## Proteome of Thalassolituus oleivorans MIL-1 grown on Tween 80 (1 to 219 of 1318)

Thalassolituus oleivorans is a marine gammaproteobacterium that lives almost entirely on aliphatic hydrocarbons and blooms after oil spills. Here it was grown at 16 °C in ONR7a, a defined artificial seawater medium, with the detergent Tween 80 as its only carbon source. Tween 80 is a polysorbate esterified with oleic acid and is one of the few non-hydrocarbon substrates this strain can use. Cells were collected in early exponential growth after 4 days and their whole protein content was measured.

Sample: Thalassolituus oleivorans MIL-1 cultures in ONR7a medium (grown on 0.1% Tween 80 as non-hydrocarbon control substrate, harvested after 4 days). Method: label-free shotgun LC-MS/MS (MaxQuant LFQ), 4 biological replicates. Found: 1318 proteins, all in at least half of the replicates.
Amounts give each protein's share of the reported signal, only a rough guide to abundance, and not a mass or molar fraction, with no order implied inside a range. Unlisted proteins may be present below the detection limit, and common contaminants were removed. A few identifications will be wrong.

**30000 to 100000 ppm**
  TOL_2424 (Isocitrate lyase)
  TOL_2764 (TonB-dependent receptor)

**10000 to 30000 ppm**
  fusA (Elongation factor G)
  glyA (Serine hydroxymethyltransferase)
  rpoC (DNA-directed RNA polymerase subunit beta)
  TOL_0682 (Uncharacterized protein)
  TOL_1157 (Fatty acid oxidation complex subunit alpha)
  TOL_1464 (FpvA2 gene product)
  TOL_2530 (Flagellin)
  TOL_2804 (Acyl-CoA dehydrogenase)
  TOL_3245 (D-3-phosphoglycerate dehydrogenase)
  TOL_3620 (Glutamine synthetase)
  tuf (Elongation factor Tu)

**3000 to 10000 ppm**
  ahcY (Adenosylhomocysteinase)
  atpA (ATP synthase subunit alpha)
  atpD (ATP synthase subunit beta)
  dnaK (Chaperone protein DnaK)
  fadA (3-ketoacyl-CoA thiolase)
  glcB (Malate synthase G)
  groL (60 kDa chaperonin)
  ilvC (Ketol-acid reductoisomerase)
  infB (Translation initiation factor IF-2)
  katG (Catalase-peroxidase)
  metE (5-methyltetrahydropteroyltriglutamate--homocysteine methyltransferase)
  pckA (Phosphoenolpyruvate carboxykinase)
  pnp (Polyribonucleotide nucleotidyltransferase)
  rplA (50S ribosomal protein L1)
  rplB (50S ribosomal protein L2)
  rplC (50S ribosomal protein L3)
  rplD (50S ribosomal protein L4)
  rplE (50S ribosomal protein L5)
  rpoA (DNA-directed RNA polymerase subunit alpha)
  rpoB (DNA-directed RNA polymerase subunit beta)
  rpsB (30S ribosomal protein S2)
  rpsC (30S ribosomal protein S3)
  rpsD (30S ribosomal protein S4)
  sucC (Succinyl-CoA ligase)
  TOL_0092 (Predicted TonB-dependent outer membrane thiamine receptor)
  TOL_0633 (Acetyl-CoA acetyltransferase)
  TOL_0643 (Acyl-CoA dehydrogenase)
  TOL_0882 (Ornithine decarboxylase)
  TOL_0918 (Alginate biosynthesis negative regulator, serine protease AlgY)
  TOL_0935 (Uncharacterized protein)
  TOL_0986 (SHSP domain-containing protein)
  TOL_1489 (Citrate synthase)
  TOL_1492 (Succinate dehydrogenase flavoprotein subunit)
  TOL_1493 (Succinate dehydrogenase, iron-sulfur protein)
  TOL_1494 (2-oxoglutarate dehydrogenase, E1 component)
  TOL_1495 (Dihydrolipoyllysine-residue succinyltransferase component of 2-oxoglutarate dehydrogenase complex)
  TOL_1496 (Dihydrolipoyl dehydrogenase)
  TOL_1498 (Succinyl-CoA ligase)
  TOL_1609 (Acyl-CoA synthetases (AMP-forming)/AMP-acid ligases II)
  TOL_1765 (Electron transfer flavoprotein subunit alpha)
  TOL_1766 (Electron transfer flavoprotein subunit beta)
  TOL_1956 (Aconitate hydratase)
  TOL_2077 (Glyceraldehyde-3-phosphate dehydrogenase)
  TOL_2121 (Peptidyl-prolyl cis-trans isomerase)
  TOL_2138 (Outer membrane protein)
  TOL_2284 (30S ribosomal protein S1)
  TOL_2314 (Phasin domain-containing protein)
  TOL_2471 (Ribonucleoside-diphosphate reductase)
  TOL_2534 (Uncharacterized protein)
  TOL_2609 (Acyl-coenzyme A dehydrogenase)
  TOL_2690 (Oxaloacetate decarboxylase)
  TOL_2732 (Carbamoyl-phosphate synthase (glutamine-hydrolyzing))
  TOL_2769 (Methylenetetrahydrofolate reductase (NAD(P)H))
  TOL_2831 (TonB-dependent outer membrane cobalamin receptor)
  TOL_3023 (HflK protein)
  TOL_3051 (Porin domain-containing protein)
  TOL_3175 (Pyruvate or oxaloacetate carboxylase decarboxylase subunit)
  TOL_3176 (2-oxoglutarate carboxylase small subunit)
  TOL_3194 (Alkyl hydroperoxide reductase)
  TOL_3234 (Glutamate synthase subunit alpha)
  TOL_3268 (Fructose-bisphosphate aldolase)
  TOL_3623 (Malic enzyme, NAD-binding protein)
  tsf (Elongation factor Ts)

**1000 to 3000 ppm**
  alaS (Alanine--tRNA ligase)
  argB (Acetylglutamate kinase)
  argC (N-acetyl-gamma-glutamyl-phosphate reductase)
  argG (Argininosuccinate synthase)
  argH (Argininosuccinate lyase)
  asd (Aspartate-semialdehyde dehydrogenase)
  atpF (ATP synthase subunit b)
  atpG (ATP synthase gamma chain)
  carA (Carbamoyl-phosphate synthase small chain)
  clpP (ATP-dependent Clp protease proteolytic subunit)
  cysN (Sulfate adenylyltransferase subunit 1)
  eno (Enolase)
  folE (GTP cyclohydrolase 1)
  ftsH (ATP-dependent zinc metalloprotease FtsH)
  gcvP (Glycine dehydrogenase (decarboxylating))
  glyS (Glycine--tRNA ligase beta subunit)
  gshB (Glutathione synthetase)
  guaA (GMP synthase [glutamine-hydrolyzing])
  gyrB (DNA gyrase subunit B)
  htpG (Chaperone protein HtpG)
  ileS (Isoleucine--tRNA ligase)
  ilvD (Dihydroxy-acid dehydratase)
  kdsA (2-dehydro-3-deoxyphosphooctonate aldolase)
  lon (Lon protease)
  lysS (Lysine--tRNA ligase)
  metK (S-adenosylmethionine synthase)
  ndk (Nucleoside diphosphate kinase)
  nqrA (Na(+)-translocating NADH-quinone reductase subunit A)
  nusA (Transcription termination/antitermination protein NusA)
  pepA (Probable cytosol aminopeptidase)
  prs (Ribose-phosphate pyrophosphokinase)
  purA (Adenylosuccinate synthetase)
  purC (Phosphoribosylaminoimidazole-succinocarboxamide synthase)
  purF (Amidophosphoribosyltransferase)
  purL (Phosphoribosylformylglycinamidine synthase)
  purM (Phosphoribosylformylglycinamidine cyclo-ligase)
  pyrG (CTP synthase)
  rho (Transcription termination factor Rho)
  rne (Ribonuclease E)
  rplF (50S ribosomal protein L6)
  rplI (50S ribosomal protein L9)
  rplK (50S ribosomal protein L11)
  rplM (50S ribosomal protein L13)
  rplN (50S ribosomal protein L14)
  rplO (50S ribosomal protein L15)
  rplP (50S ribosomal protein L16)
  rplS (50S ribosomal protein L19)
  rplU (50S ribosomal protein L21)
  rplW (50S ribosomal protein L23)
  rplX (50S ribosomal protein L24)
  rplY (50S ribosomal protein L25)
  rpoD (RNA polymerase sigma factor RpoD)
  rpsE (30S ribosomal protein S5)
  rpsG (30S ribosomal protein S7)
  rpsH (30S ribosomal protein S8)
  rpsI (30S ribosomal protein S9)
  rpsJ (30S ribosomal protein S10)
  rpsL (30S ribosomal protein S12)
  rpsM (30S ribosomal protein S13)
  secA (Protein translocase subunit SecA)
  sthA (Soluble pyridine nucleotide transhydrogenase)
  tig (Trigger factor)
  TOL_0002 (DNA polymerase III subunit beta)
  TOL_0033 (TolC subfamily outer membrane protein)
  TOL_0076 (Thiol:disulfide interchange protein)
  TOL_0246 (OmpA-like domain-containing protein)
  TOL_0297 (Branched-chain-amino-acid aminotransferase)
  TOL_0374 (Type VI secretion protein, EvpB/family)
  TOL_0379 (Type VI secretion ATPase, ClpV1 family)
  TOL_0388 (Hemolysin-coregulated protein)
  TOL_0403 (Cytochrome c1)
  TOL_0404 (Glutathione S-transferase-like protein)
  TOL_0550 (CzcA family heavy metal efflux protein)
  TOL_0559 (Copper-resistance protein, CopA family protein)
  TOL_0587 (Conjugal transfer protein TraF)
  TOL_0593 (PrkA AAA domain-containing protein)
  TOL_0612 (Superoxide dismutase)
  TOL_0619 (Tartrate dehydratase alpha subunit/Fumarate hydratase class I, N-terminal domain)
  TOL_0634 (Bacterial virulence factor lipase N-terminal domain-containing protein)
  TOL_0636 (Outer membrane lipoprotein-sorting protein)
  TOL_0644 (Probable acyl-CoA dehydrogenase)
  TOL_0706 (Pyruvate dehydrogenase E1 component)
  TOL_0708 (Methyl-accepting chemotaxis protein)
  TOL_0990 (Threonine synthase)
  TOL_1028 (secretion protein HlyD family protein)
  TOL_1051 (Cysteine synthase)
  TOL_1169 (12-oxophytodienoate reductase)
  TOL_1191 (MoxR-like ATPase)
  TOL_1265 (Inosine-5-monophosphate dehydrogenase)
  TOL_1412 (NADH:flavin oxidoreductase, Old Yellow Enzyme family protein)
  TOL_1420 (Hypothetical alcohol dehydrogenase)
  TOL_1427 (Pyridine nucleotide transhydrogenase alpha subunit)
  TOL_1467 (Glutamine synthetase catalytic region)
  TOL_1521 (Adenylosuccinate lyase)
  TOL_1532 (FimV N-terminal domain-containing protein)
  TOL_1615 (3-deoxy-7-phosphoheptulonate synthase)
  TOL_1629 (Phosphoenolpyruvate synthase)
  TOL_1636 (Citrate synthase)
  TOL_1637 (Probable aconitate hydratase)
  TOL_1693 (Aconitate hydratase)
  TOL_1767 (Electron transfer flavoprotein-ubiquinone oxidoreductase)
  TOL_1798 (Isocitrate dehydrogenase, NADP-dependent,monomeric type)
  TOL_1830 (MetH gene product)
  TOL_1848 (Peptidylprolyl isomerase)
  TOL_1850 (Nucleoid protein HU subunit beta)
  TOL_1872 (Peptidyl-prolyl cis-trans isomerase)
  TOL_1898 (Adenylosuccinate lyase)
  TOL_1972 (Aspartyl-tRNA synthetase)
  TOL_1974 (Histone family protein DNA-binding protein)
  TOL_2152 (Periplasmic tail-specific protease)
  TOL_2257 (Aspartate aminotransferase A)
  TOL_2306 (SH3 domain protein)
  TOL_2348 (Cysteine desulfurase activator ATPase)
  TOL_2405 (Homoserine dehydrogenase)
  TOL_2419 (Enoyl-CoA hydratase)
  TOL_2472 (Ribonucleotide-diphosphate reductase beta subunit)
  TOL_2532 (Capsular exopolysaccharide family protein)
  TOL_2766 (PKHD-type hydroxylase TOL_2766)
  TOL_2805 (Putative NAD/FAD-dependent oxidoreductase)
  TOL_2861 (Acetolactate synthase)
  TOL_2980 (Periplasmic protease)
  TOL_3015 (S-(hydroxymethyl)glutathione dehydrogenase)
  TOL_3022 (Protein HflC)
  TOL_3113 (Rod shape-determining protein MreB)
  TOL_3161 (Transketolase)
  TOL_3274 (Aldehyde dehydrogenase)
  TOL_3559 (Delta-aminolevulinic acid dehydratase)
  TOL_3621 (GTP-binding multipass membrane protein)
  topA (DNA topoisomerase 1)
  tpx (Probable thiol peroxidase)
  trpB (Tryptophan synthase beta chain)

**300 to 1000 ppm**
  gyrA (DNA gyrase subunit A)
  leuA (2-isopropylmalate synthase)
  nusG (Transcription termination/antitermination protein NusG)
  rplQ (50S ribosomal protein L17)
  rpmB (50S ribosomal protein L28)
  rpsF (30S ribosomal protein S6)
  rpsK (30S ribosomal protein S11)
  TOL_0635 (ABC-type dipeptide transport system, periplasmic component)
  TOL_1037 (Protease 3)
  TOL_1475 (Acetyl-CoA carboxylase multifunctional enzyme accADC, carboxyl transferase subunit alpha/carboxyl transferase subunit)
  TOL_2002 (Cbb3-type cytochrome c oxidase subunit)
  TOL_2117 (UTP--glucose-1-phosphate uridylyltransferase)

Isocitrate lyase and malate synthase G rank high, alongside several acyl-CoA dehydrogenases and the fatty acid oxidation complex. These form the glyoxylate shunt and beta-oxidation, the expected route for a cell living on a fatty acid such as the oleate released from Tween 80. TonB-dependent receptors, flagellin and the usual translation and chaperone proteins are also abundant.